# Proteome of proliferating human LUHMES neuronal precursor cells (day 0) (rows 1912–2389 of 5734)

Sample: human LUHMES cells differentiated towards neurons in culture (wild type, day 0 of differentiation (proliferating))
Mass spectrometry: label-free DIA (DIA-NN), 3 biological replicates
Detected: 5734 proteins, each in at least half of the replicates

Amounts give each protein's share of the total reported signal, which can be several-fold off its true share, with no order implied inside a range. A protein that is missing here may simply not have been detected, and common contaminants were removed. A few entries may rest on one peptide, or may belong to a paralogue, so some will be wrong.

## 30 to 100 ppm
AATF; ABHD10; ABT1; ADAM10; ADNP; ADPRS; ADRM1; AGAP3; AGL; AGPAT2.
AKR7A2; ALDH16A1; ALDH3A2; ALG3; AMPD2; ANAPC1; ANKFY1; ANXA11; ANXA7; AP1B1.
AP1G1; AP2A1; AP2M1; AP3D1; AP3M1; AQR; ARAP1; ARF6; ARFIP1; ARHGAP1.
ARHGAP17; ARHGEF7; ARID3A; ARIH2; ARL1; ARL6IP5; ARMC1; ATAD1; ATL2; ATP13A1.
ATP2B4; ATP5MJ; ATP6V1F; ATP6V1H; AURKB; BACC1; BAIAP2; BCAS2; BTAF1; BUD31.
CAMK2D; CAMK4; CAPNS1; CARHSP1; CD320; CD63; CDC23; CDC73; CDH2; CDIPT.
CDK11B; CDK6; CDK7; CDKN2AIPNL; CDS2; CFAP298; CHAF1B; CHAMP1; CHP1; CHTOP.
CKS1B; CLASP1; CLASP2; CLINT1; CLPB; CNIH4; CNOT9; CNP; CNRIP1; COMMD2.
COMMD3; COPS3; COPS5; CPVL; CRIPT; CRNKL1; CSNK1A1; CSNK1E; CSTF1; CSTF2.
CTPS2; CUL1; CUL2; CWC27; CYFIP2; CZIB; DACH1; DBR1; DCPS; DCXR.
DDAH2; DDX20; DDX24; DDX41; DDX52; DHPS; DHX38; DNAH8; DNAJB11; DNAJB4.
DOLPP1; DPH1; DPH5; DRG2; DYNLL2; ECI2; EDC3; EEF1A2; EFL1; EHD1.
EIF2B1; EIF2B2; ELMOD2; ELOC; ELP1; ELP2; EMC2; EMD; ENDOG; EPB41.
EPB41L2; EPS15L1; ERG28; ERGIC1; ERLIN1; ERLIN2; ETHE1; EXOSC3; FADS1; FAF1.
FAM25A/FAM25C/FAM25G; FAM3C; FAM50A; FBXO22; FIS1; FKBP8; FLAD1; FNTA; FNTB; FTO.
FXN; GABARAPL2; GABPA; GALK1; GALNT2; GAMT; GCDH; GEMIN4; GET4; GIT1.
GLDC; GLG1; GLMN; GLYR1; GMPPB; GNA11; GNPNAT1; GNS; GPT2; GSK3B.
GSTT2B; GTF2B; GTF3C2; GTF3C3; GTF3C5; HCCS; HDAC1; HDDC2; HDGFL2; HEBP2.
HECTD1; HIKESHI; HIP1; HMBS; HMGA2; HSD17B12; HSDL1; HSPA1A/HSPA1B; HTATSF1; HTRA2.
IDH3B; IGF2R; INTS3; INTS9; IPO8; IQGAP1; IRF2BP1; ISOC2; ISY1; ITPA.
IWS1; JMJD6; KIF11; KYAT3; LAMTOR5; LARP4B; LARP7; LEO1; LIG1; LIN28B.
LLGL1; LRBA; LRRC20; LRRC41; LSG1; LSM1; LSS; LTV1; LYPLA2; LYRM7.
M6PR; MAB21L2; MACF1; MAIP1; MAP1LC3B2/MAP1LC3B; MAP4K4; MBD3; MCAT; MELTF; METTL13.
MFAP1; MGST2; MGST3; MIPEP; MIX23; MLEC; MREG; MRPL1; MRPL14; MRPL16.
MRPL2; MRPL27; MRPL40; MRPL44; MRPL46; MRPS11; MRPS12; MRPS25; MRPS26; MRPS31.
MRPS35; MT-ND3; MTDH; MTX2; MVP; MYLK3; NAA10; NAA20; NACC1; NCSTN.
NDN; NDRG3; NDUFA12; NDUFA6; NDUFAF4; NDUFB9; NDUFS4; NDUFS6; NEFL; NELFA.
NELFB; NELFCD; NEMF; NEUROD1; NHLRC2; NIF3L1; NOL10; NOL9; NOP53; NPTN.
NSUN6; NT5C; NTHL1; NUDT2; NUP210; NUP214; NUP58; ORC3; OSBP; OSBPL9.
OSGEP; PAAF1; PAF1; PAIP2; PALD1; PAPOLA; PAPSS1; PATL1; PBRM1; PCBP4.
PCCA; PCCB; PCID2; PDLIM3; PDS5B; PDXDC1; PDXK; PIN4; PLIN3; PLRG1.
PM20D2; PMM2; PNPO; POLA1; POLD2; POLE3; POLR1A; POLR1B; POLR1D; POLR1E.
POLR2G; POLR2H; POLRMT; POTEJ; PPIE; PPIG; PPIL4; PPP1R10; PPP2R1B; PPP2R5C.
PPP2R5D; PRKAR1A; PRKRA; PRPF3; PRPF38B; PSME1; PSME2; PSME4; PTDSS1; PTK2.
PTK7; PTP4A2; PTPN1; PTPN2; PTRHD1; PUM1; PYGM; PYM1; QTRT2; RAB34.
RAB35; RAB5A; RAB9A; RACGAP1; RAD50; RANBP3; RAP1B; RBBP5; RBBP7; RBM15.
RBM28; RCN3; RETREG3; RFC3; RHEB; RIC8A; RIF1; RIOK1; RNASEH2C; RNF114.
RNF20; RNF40; ROCK1; ROMO1; RPA2; RPAP3; RPP38; RPS19BP1; RRBP1; RRP7A.
RSU1; RWDD4; SACS; SAP30BP; SARM1; SBNO1; SCAMP4; SCARB1; SDAD1; SEC23B.
SELENOH; SENP3; SFXN4; SH3BGRL; SIGMAR1; SKP2; SLC25A12; SLC5A6; SLC7A1; SMAP.
SMARCD1; SMIM20; SMNDC1; SMPD4; SNX5; SNX6; SNX9; SPAG7; SPG21; SREK1.
SRL; SRP19; SRSF4; SRSF5; STK39; STX7; SUCLG2; SUGP2; SUPT4H1; SUPT6H.
SYMPK; SYPL1; TBCE; TDRD5; TFB2M; THOC1; THUMPD3; THYN1; TIA1; TJP1.
TM9SF2; TMCO1; TMEM11; TMEM165; TMOD3; TMX2; TP53BP1; TRIP12; TRMT1; TRMT11.
TRMT6; TSEN34; TSNAX; TWF1; UAP1; UBA6; UBASH3B; UBE2G1; UBE2Q1; UBE3A.
UFC1; UGGT1; UGP2; UQCC1; URB1; USP22; UTP3; VKORC1; VWA8; WDR11.
WDR33; WDR4; WDR46; WDR70; WDR82; XAB2; XPNPEP1; XPO4; YLPM1; YY1.
ZC3HAV1L; ZC3HC1; ZCCHC3; ZFR; ZMPSTE24; ZNF598; ZNHIT3; ZPR1.